dihydrolipoyllysine-residue acetyltransferase (5564492) in Aedes aegypti

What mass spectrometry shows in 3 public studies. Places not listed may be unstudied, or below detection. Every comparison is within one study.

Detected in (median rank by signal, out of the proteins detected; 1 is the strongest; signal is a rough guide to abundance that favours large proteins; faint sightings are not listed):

- midgut: #320 of 2900 (1 study)
- testis (Aedes aegypti with Wolbachia pipientis): #310 of 2400 (1 study)
- Aag-2 cells (Aedes aegypti with Chikungunya virus): #340 of 1300 (1 study)
- Aag-2 cells: #400 of 1400 (1 study)

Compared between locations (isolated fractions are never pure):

- early embryo vs testis [Aedes aegypti]: 4.3-fold lower (n=3)